**Soluble proteome of DMSO-treated Trypanosoma cruzi epimastigotes (rows 1–287 of 2011)**

Epimastigotes, the form of Trypanosoma cruzi that multiplies in the insect vector, were grown in culture to logarithmic phase and exposed for 12 h to the solvent DMSO alone, as the untreated reference for a study of proteasome inhibitors. The parasites were broken by freeze–thaw and high-pressure disruption, and only the proteins that stayed soluble after ultracentrifugation at 100,000 g were digested and measured. This total-proteome sample was set aside before the rest of the digest was enriched for ubiquitin-modified peptides.

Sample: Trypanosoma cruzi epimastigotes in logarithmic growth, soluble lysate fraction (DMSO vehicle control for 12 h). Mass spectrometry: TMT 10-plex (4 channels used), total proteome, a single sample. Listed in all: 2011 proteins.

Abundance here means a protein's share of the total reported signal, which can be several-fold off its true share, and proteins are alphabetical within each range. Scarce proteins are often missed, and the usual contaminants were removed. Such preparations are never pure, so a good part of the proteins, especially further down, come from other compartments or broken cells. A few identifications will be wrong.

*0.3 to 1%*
symbol	accession	protein
C4B63_11g40	C4B63_11g40-t42_1-p1	urocanate hydratase
C4B63_12g221	C4B63_12g221-t42_1-p1	pyruvate phosphate dikinase
C4B63_137g41	C4B63_137g41	heat shock protein 70 (hsp70)
C4B63_13g157	C4B63_13g157	elongation factor 2
C4B63_18g288	C4B63_18g287	heat shock 70 kDa protein, mitochondrial precursor
C4B63_2g430	C4B63_2g430	heat shock protein
C4B63_3g1104	C4B63_3g1104	threonyl-tRNA synthetase
C4B63_48g134	C4B63_48g134	clathrin heavy chain
C4B63_4g324	C4B63_4g324	aconitase
C4B63_51g126	C4B63_51g126-t42_1-p1	alpha tubulin
C4B63_51g127	C4B63_463g2	beta tubulin
C4B63_57g131	C4B63_57g131	glutamate dehydrogenase
C4B63_57g98	C4B63_57g98-t42_1-p1	succinyl-CoA ligase
C4B63_58g101	C4B63_58g101	elongation factor 1-alpha
C4B63_6g136	C4B63_6g132	heat shock protein 70 (hsp70)
C4B63_7g173	C4B63_7g173-t42_1-p1	D-isomer specific 2-hydroxyacid dehydrogenase-protein
C4B63_81g102	C4B63_81g103	chaperonin HSP60, mitochondrial precursor
C4B63_84g89	C4B63_113g25	heat shock protein 85
C4B63_97g18	C4B63_97g18-t42_1-p1	heat shock protein 110

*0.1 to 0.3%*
gene	description
C4B63_101g36	inositol-3-phosphate synthase
C4B63_101g9	sterol 24-c-methyltransferase
C4B63_104g78	calreticulin
C4B63_10g120	60S ribosomal protein L4
C4B63_10g291	Paraflagellar rod protein 2
C4B63_10g406	High mobility group protein TDP1
C4B63_10g439	heat shock protein 90
C4B63_10g490	Hsc70-interacting protein (Hip)
C4B63_10g522	FACT complex subunit SPT16
C4B63_113g42	thiol-dependent reductase 1
C4B63_11g29	2,4-dihydroxyhept-2-ene-1,7-dioic acid aldolase
C4B63_11g45	Metallocarboxypeptidase 1
C4B63_11g8	succinyl-CoA synthetase alpha subunit
C4B63_11g93	mitochondrial RNA binding complex 1 subunit
C4B63_122g16	oligopeptidase b
C4B63_127g51	acetyl-CoA carboxylase
C4B63_128g44	major vault protein
C4B63_12g17	dynein heavy chain
C4B63_12g195	Uncharacterized protein
C4B63_12g232	Lanosterol 14-alpha demethylase
C4B63_12g237	eukaryotic release factor 3
C4B63_12g295	GTP-binding nuclear protein rtb2
C4B63_12g330	ATP synthase subunit beta, mitochondrial
C4B63_138g21	elongation factor 1-gamma (EF-1-gamma)
C4B63_13g192	Elongation factor G1, mitochondrial
C4B63_13g271	fructose-bisphosphate aldolase, glycosomal
C4B63_13g352	cytosolic nonspecific dipeptidase
C4B63_143g51	cystathionine beta-synthase
C4B63_149g23	Uncharacterized protein
C4B63_14g241	trypanothione reductase
C4B63_14g70	flagellum targeting protein kharon1
C4B63_14g96	isoleucil-tRNA synthetase
C4B63_15g18	NADH-dependent fumarate reductase
C4B63_162g32	60S ribosomal protein L44
C4B63_16g108	chaperonin/T-complex protein 1 gamma subunit
C4B63_16g17	acetyl-CoA synthetase
C4B63_16g302	3-ketoacyl-CoA thiolase
C4B63_16g315	mitochondrial DNA primase
C4B63_16g331	ubiquitin-activating enzyme E1
C4B63_16g99	cytosolic leucyl aminopeptidase
C4B63_171g30	FK506-binding protein (FKBP)-type peptidyl-prolyl isomerase
C4B63_175g9	heat shock protein DNAJ
C4B63_17g179	Importin subunit beta-3
C4B63_17g52	RNA-binding protein
C4B63_17g80	Staphylococcal nuclease domain-containing protein 1
C4B63_18g130	glutamyl-tRNA synthetase
C4B63_18g138	UV excision repair RAD23-like protein
C4B63_18g156	protein mkt1
C4B63_18g233	glyceraldehyde 3-phosphate dehydrogenase
C4B63_18g260	small glutamine-rich tetratricopeptide repeat protein
C4B63_192g3	Putative AAA ATPase
C4B63_19g167	eukaryotic translation initiation factor 5A
C4B63_19g169	protein phosphatase
C4B63_19g183	cyclophilin a
C4B63_19g185	isocitrate dehydrogenase
C4B63_19g275	2-oxoglutarate dehydrogenase subunit
C4B63_19g43	1,2-Dihydroxy-3-keto-5-methylthiopentene dioxygenase
C4B63_207g13	prostaglandin F synthase
C4B63_207g16	40S ribosomal protein S2
C4B63_20g137	leucine-rich repeat protein (LRRP)
C4B63_20g153	pyrroline-5-carboxylate synthetase-like protein
C4B63_20g170	glucosamine-6-phosphate isomerase
C4B63_20g172	chaperonin alpha subunit
C4B63_20g178	dihydrolipoyl dehydrogenase
C4B63_20g319	25 kDa translation elongation factor 1-beta
C4B63_22g161	calpain-like cysteine peptidase
C4B63_22g312	phosphoglycerate kinase
C4B63_22g77	conserved hypothetical protein
C4B63_23g196	60S ribosomal protein L13
C4B63_23g217	Present in the outer mitochondrial membrane proteome 24
C4B63_23g240	Eukaryotic translation initiation factor 2 subunit alpha
C4B63_23g275	ATP-dependent DEAD/H RNA helicase
C4B63_23g83	Aminopeptidase M1
C4B63_24g197	nucleolar protein
C4B63_24g365	retrotransposon hot spot (RHS) protein
C4B63_251g18	Uncharacterized protein
C4B63_252g14	zinc-finger protein
C4B63_253g15	haloacid dehalogenase-like hydrolase
C4B63_25g192	NAA35-like TPR repeats domain-containing protein
C4B63_25g237	eukaryotic translation initiation factor 3 subunit b
C4B63_26g252	nucleosome assembly protein-like protein
C4B63_26g255	tryparedoxin peroxidase
C4B63_26g286	arginine kinase
C4B63_26g287	ABC transporter
C4B63_27g180	ATP-dependent protease ATPase subunit HslU2
C4B63_282g14	X-pro, dipeptidyl-peptidase,serine peptidase, Clan SC, family S15
C4B63_289g10	retrotransposon hot spot (RHS) protein
C4B63_28g106	malic enzyme
C4B63_28g107	malic enzyme
C4B63_28g114	triosephosphate isomerase
C4B63_28g64	aspartate aminotransferase
C4B63_292g78c	calmodulin
C4B63_294g7	glutamamyl carboxypeptidase
C4B63_295g26	glutamate dehydrogenase
C4B63_2g166c	kinetoplastid membrane protein 11
C4B63_2g174	polyadenylate-binding protein 1
C4B63_2g303	Mitochondrial import receptor subunit ATOM40
C4B63_2g425	succinyl-coA:3-ketoacid-coenzyme A transferase, mitochondrial precursor
C4B63_2g433	Uncharacterized protein
C4B63_2g445	Metallocarboxypeptidase 1
C4B63_2g446	Metallocarboxypeptidase 1
C4B63_2g485	T-complex protein 1, beta subunit
C4B63_2g509	arginyl-tRNA synthetase
C4B63_2g510	arginyl-tRNA synthetase
C4B63_2g518	60S acidic ribosomal protein P0
C4B63_2g690	chaperonin alpha subunit
C4B63_2g700	Uncharacterized protein
C4B63_2g752	6-phosphogluconate dehydrogenase, decarboxylating
C4B63_2g760	60S ribosomal subunit protein L31
C4B63_2g765	cystathione gamma lyase
C4B63_2g782	ATP-dependent RNA helicase
C4B63_2g786	ubiquitin-activating enzyme E1
C4B63_306g12	glucose-6-phosphate 1-dehydrogenase
C4B63_30g145	electron-transfer-flavoprotein, alpha polypeptide
C4B63_30g231	dihydrofolate reductase-thymidylate synthase
C4B63_31g181	mitochondrial DNA polymerase beta
C4B63_31g226	glutamine dependent carbamoyl-phosphate synthase
C4B63_32g217	2-amino-3-ketobutyrate coenzyme A ligase
C4B63_32g225	3-hydroxy-3-methylglutaryl-CoA synthase
C4B63_32g235	40S ribosomal protein S8
C4B63_32g236	transketolase
C4B63_32g35	translationally controlled tumor protein (TCTP)
C4B63_348g22	Uncharacterized protein
C4B63_34g290	glycerate kinase
C4B63_34g298	Mitochondrial outer membrane protein porin
C4B63_35g125	transaldolase
C4B63_38g39	actin 3
C4B63_38g53	P-type H+-ATPase
C4B63_396g6	prostaglandin F2alpha synthase
C4B63_39g336	S-adenosylhomocysteine hydrolase
C4B63_39g344	14-3-3 protein 1
C4B63_3g1101	mitochondrial processing peptidase, beta subunit
C4B63_40g149	40S ribosomal protein SA
C4B63_40g97	eukaryotic translation initiation factor 4 gamma 4
C4B63_41g205	alanine aminotransferase
C4B63_41g212	cytochrome oxidase subunit IV
C4B63_42g127	L-threonine 3-dehydrogenase
C4B63_42g203	aspartyl-tRNA synthetase
C4B63_43g129	proteasome subunit alpha type-5
C4B63_43g4	60S ribosomal protein L9
C4B63_43g6	T-complex protein 1, delta subunit
C4B63_44g146	Vacuolar proton pyrophosphatase 1
C4B63_44g193	mitochondrial RNA binding complex 1 subunit
C4B63_44g221	cytoskeleton-associated protein CAP5.5
C4B63_45g76	60S ribosomal protein L7a
C4B63_46g12	dynein heavy chain
C4B63_46g14	squalene monooxygenase
C4B63_46g74	aminopeptidase
C4B63_46g77	40S ribosomal protein S4
C4B63_46g82	adenylosuccinate synthetase
C4B63_46g91	leucyl-tRNA synthetase
C4B63_47g111	delta-1-pyrroline-5-carboxylate dehydrogenase
C4B63_47g34	mitochondrial malate dehydrogenase
C4B63_47g72	enolase
C4B63_49g65	farnesyl pyrophosphate synthase
C4B63_4g146	pyruvate kinase 2
C4B63_4g178	60S ribosomal protein L10a
C4B63_4g184	citrate synthase
C4B63_4g188	Elongation factor Tu, mitochondrial
C4B63_4g258	prolyl-tRNA synthetase
C4B63_4g375	glucan 1,3-alpha-glucosidase
C4B63_4g454	nucleosome assembly protein
C4B63_4g515	Uncharacterized protein
C4B63_4g534	Uncharacterized protein
C4B63_4g64	Mitochondrial ADP/ATP carrier protein 5
C4B63_4g68	metallo-peptidase, Clan MG, Family M24
C4B63_4g90	ATP-dependent RNA helicase HEL67
C4B63_52g170	cytoskeleton associated protein
C4B63_52g313c	calpain-like cysteine peptidase
C4B63_54g24	ATP-dependent DEAD/H RNA helicase
C4B63_54g30	40S ribosomal protein S3A
C4B63_54g69	aspartate aminotransferase
C4B63_55g55	Paraflagellar rod protein 2
C4B63_56g86	methylthioadenosine phosphorylase
C4B63_57g75	dihydrolipoamide acetyltransferase precursor
C4B63_58g38	conserved hypothetical protein
C4B63_58g70	hexokinase
C4B63_59g114	Uncharacterized protein
C4B63_59g115	stress-inducible protein STI1-like(fragment)
C4B63_5g352	Present in the outer mitochondrial membrane proteome 10
C4B63_62g82	thimet oligopeptidase
C4B63_63g12	protein disulfide isomerase 2
C4B63_63g145	retrotransposon hot spot (RHS) protein
C4B63_63g16	chaperonin alpha subunit
C4B63_63g33	ATP synthase OSCP delta subunit-like protein
C4B63_63g35	histidine ammonia-lyase
C4B63_63g37	oligopeptidase b(fragment)
C4B63_63g46	2,3-bisphosphoglycerate-independent phosphoglycerate mutase
C4B63_63g7	eukaryotic translation initiation factor 3 subunit c
C4B63_63g86	ATP-binding cassette protein subfamily G
C4B63_6g205	Mitochondrial import receptor subunit ATOM69
C4B63_6g271	acyl-CoA dehydrogenase
C4B63_6g321	receptor for activated C kinase 1
C4B63_70g129	metallo-peptidase, Clan MF, Family M17
C4B63_70g95	14-3-3 protein 2
C4B63_72g79	inositol 5-phosphatase 1
C4B63_75g48	60S ribosomal protein L5
C4B63_75g59	40S ribosomal protein S6
C4B63_76g22	cytoskeleton associated protein
C4B63_77g74	NADP-dependent alcohol hydrogenase
C4B63_79g36	CCR4-NOT transcription complex subunit 1
C4B63_79g37	methionyl-tRNA synthetase
C4B63_7g202	Coiled-coil and C2 domain-containing protein
C4B63_7g210	Ribonuclease P protein subunit p25-like protein
C4B63_7g233	ribosomal protein S19
C4B63_7g236	regulatory subunit of protein kinase a-like protein
C4B63_7g240	ribosomal protein L3
C4B63_7g313	amidinotransferase
C4B63_7g347	V-type ATPase, A subunit
C4B63_7g444	retrotransposon hot spot (RHS) protein
C4B63_7g72	conserved hypothetical protein
C4B63_7g79	aspartyl-tRNA synthetase
C4B63_7g81	twinfilin
C4B63_81g63	glyceraldehyde 3-phosphate dehydrogenase, cytosolic
C4B63_81g68	tyrosine aminotransferase
C4B63_83g29	ATP-dependent protease ATPase subunit HslU1
C4B63_83g35	NADH-cytochrome b5 reductase
C4B63_85g45	ribosomal protein S7
C4B63_85g83	Eukaryotic initiation factor 4A-1
C4B63_8g483	asparagine synthetase a
C4B63_8g485	glutathione peroxidase-like protein
C4B63_8g508	protein disulfide isomerase
C4B63_8g556	60S ribosomal protein L7
C4B63_8g61	heat shock protein 70 (hsp70)
C4B63_91g38	ATP synthase F1, alpha subunit
C4B63_95g34	mitochondrial processing peptidase alpha subunit
C4B63_97g19	pyruvate dehydrogenase E1 component alpha subunit
C4B63_97g36	P-type H+-ATPase
C4B63_9g263	trypanothione synthetase
C4B63_9g287	Phosphoenolpyruvate carboxykinase
C4B63_9g299	ATP-dependent Clp protease subunit, heat shock protein 104 (HSP104)

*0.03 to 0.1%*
gene	protein_id	name
C4B63_10g112	C4B63_10g112	oxidoreductase
C4B63_10g404	C4B63_10g404	guanine deaminase
C4B63_13g167	C4B63_13g167	stress-inducible protein STI1-like
C4B63_149g19	C4B63_220g12	peroxidoxin
C4B63_149g26	C4B63_149g26	GDP-mannose pyrophosphorylase
C4B63_14g37	C4B63_14g37-t42_1-p1	conserved hypothetical protein
C4B63_16g163	C4B63_16g163	Pyridoxal phosphate homeostasis protein
C4B63_17g90	C4B63_17g90-t42_1-p1	T-complex protein 1, beta subunit
C4B63_18g239	C4B63_18g239	aldehyde dehydrogenase
C4B63_19g140	C4B63_19g140	elongation factor 2
C4B63_20g213	C4B63_20g213	enoyl-CoA hydratase/isomerase family protein
C4B63_210g35	C4B63_200g32	3,2-trans-enoyl-CoA isomerase, mitochondrial precursor
C4B63_22g163	C4B63_22g163	calpain cysteine peptidase
C4B63_275g17	C4B63_275g17	UPF0160 protein C27H6.8
C4B63_2g229	C4B63_2g229-t42_1-p1	mitochondrial phosphate transporter
C4B63_2g30	C4B63_2g30-t42_1-p1	rieske iron-sulfur protein, mitochondrial precursor
C4B63_2g331	C4B63_2g331	polyadenylate-binding protein 1
C4B63_32g52	C4B63_32g52-t42_1-p1	Succinate dehydrogenase
C4B63_38g46	C4B63_38g46-t42_1-p1	Double RNA binding domain protein 3
C4B63_40g18	C4B63_40g18-t42_1-p1	2-oxoglutarate dehydrogenase E1 component
C4B63_429g3	C4B63_429g3-t42_1-p1	dynamin-1-like protein
C4B63_42g42	C4B63_42g42-t42_1-p1	co-chaperone GrpE
C4B63_43g161	C4B63_43g161-t42_1-p1	ATP-dependent RNA helicase SUB2
C4B63_44g226	C4B63_44g226	Uncharacterized protein
C4B63_45g134	C4B63_45g134	ras-related protein RAB1A
C4B63_45g239	C4B63_45g239	lysyl-tRNA synthetase
C4B63_46g30	C4B63_46g30-t42_1-p1	Ran-binding protein 1
C4B63_4g145	C4B63_4g145	nuclear segregation protein
C4B63_4g357	C4B63_4g357	Activator of 90 kDa heat shock protein ATPase homolog 1
C4B63_4g69	C4B63_4g69-t42_1-p1	mitogen-activated protein kinase kinase kinase
C4B63_52g157	C4B63_52g157	serine hydroxymethyltransferase
C4B63_54g62	C4B63_54g62-t42_1-p1	proteasome activator protein pa26
C4B63_6g113	C4B63_6g113	ribonucleoside-diphosphate reductase large chain
C4B63_75g56	C4B63_75g56-t42_1-p1	CHAT domain containing protein
C4B63_85g53	C4B63_85g53-t42_1-p1	fatty acyl CoA synthetase 2
C4B63_89g62	C4B63_202g4	proteasome regulatory ATPase subunit 3
C4B63_90g46	C4B63_90g46-t42_1-p1	cysteine synthase

The most abundant proteins are translation elongation factors, alpha and beta tubulin, and several cytosolic and mitochondrial heat shock chaperones. Pyruvate phosphate dikinase, which has no counterpart in mammalian cells, ranks second, and enzymes of amino-acid catabolism such as tyrosine aminotransferase and glutamate dehydrogenase are also high. Values are each protein's percentage share of the total reporter intensity in the sample, not absolute amounts. Because insoluble material was spun out, membrane-embedded proteins are likely under-represented.